**Rattus norvegicus Asparagine synthetase domain-containing protein 1 (Asnsd1)**

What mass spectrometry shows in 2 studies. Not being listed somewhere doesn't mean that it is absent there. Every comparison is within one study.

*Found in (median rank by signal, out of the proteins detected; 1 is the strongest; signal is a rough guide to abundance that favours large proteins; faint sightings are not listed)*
- RCS cells: no. 2100 of 3400 (1 study)
- INS-1E cells: no. 4400 of 10000 (1 study)

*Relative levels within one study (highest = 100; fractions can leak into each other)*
- fractions of INS-1E cells: cytoplasm 100, whole 40, nucleus 6, membranes 4

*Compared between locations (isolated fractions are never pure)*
- cytoplasm vs total lysate [Rattus norvegicus INS-1E cells]: 1.9-fold higher (n=3)
- membrane fraction vs total lysate [Rattus norvegicus INS-1E cells]: 13-fold lower (n=3)
- nucleus vs total lysate [Rattus norvegicus INS-1E cells]: 4.9-fold lower (n=3)